# Danio rerio fuca1.1, Alpha-L-fucosidase [Q7ZW80]

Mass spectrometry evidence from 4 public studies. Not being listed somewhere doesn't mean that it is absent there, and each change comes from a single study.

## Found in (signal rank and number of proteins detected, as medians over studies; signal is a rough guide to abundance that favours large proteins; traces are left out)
• larva: rank 760 of 6000 (1 study)
• liver: rank 1900 of 5200 (1 study)
• larval trunk: rank 2000 of 5700 (1 study)
• PAC2 cells: rank 3500 of 6400 (1 study)

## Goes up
• zebrafish PAC2 embryonic cell line cultured cells; day 28 (late stationary phase) vs day 4 (early exponential phase): 1.7× (n=3)